Title: Chlorocebus sabaeus Tensin 1 (TNS1)

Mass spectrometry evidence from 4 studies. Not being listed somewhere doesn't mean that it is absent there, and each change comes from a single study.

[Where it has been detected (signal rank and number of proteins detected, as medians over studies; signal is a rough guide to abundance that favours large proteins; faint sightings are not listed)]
  Vero E6 cells  no. 2000 of 5100 (2 studies)
  Vero E6 cells (Chlorocebus sabaeus with Severe acute respiratory syndrome coronavirus 2)  no. 2000 of 4400 (3 studies, 1500 to 2000)
  COS-7 cells  no. 4400 of 7900 (1 study)